## CYtochrome P450 family (cyp-29a2) in Caenorhabditis elegans [G5EC97]

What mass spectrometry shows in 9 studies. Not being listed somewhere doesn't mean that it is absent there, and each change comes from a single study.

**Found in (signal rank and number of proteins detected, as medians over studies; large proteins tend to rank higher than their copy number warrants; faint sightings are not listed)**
- whole animal | no. 2400 of 5500 (2 studies, 2000 to 2800)
- young adult | no. 3100 of 5200 (2 studies, 3000 to 3200)
- whole organism | no. 2900 of 4500 (2 studies, 2600 to 3300)

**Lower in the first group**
- UV-B (60 mJ/cm2, 6 h) vs mock treatment — whole L1 larvae of Caenorhabditis elegans lin-52(n771) mutants — 1.9× (n=5)
- day 6 vs day 0, wild type — insoluble protein aggregates from Caenorhabditis elegans — 1.5× (n=3)
- day 5 vs day 1 of adulthood, wild type — whole adult C. elegans worms — 5.2× (n=4)